**Chlorocebus sabaeus Dynamin 1 like (DNM1L)**

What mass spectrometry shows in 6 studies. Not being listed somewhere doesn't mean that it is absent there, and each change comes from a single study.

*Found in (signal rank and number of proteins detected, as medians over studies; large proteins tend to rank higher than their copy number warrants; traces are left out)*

COS-7 cells: no. 530 of 7900 (1 study)
Vero E6 cells (Chlorocebus sabaeus with Severe acute respiratory syndrome coronavirus 2): no. 700 of 4300 (5 studies, 440 to 1600)
Vero E6 cells: no. 1400 of 5100 (2 studies, 890 to 2000)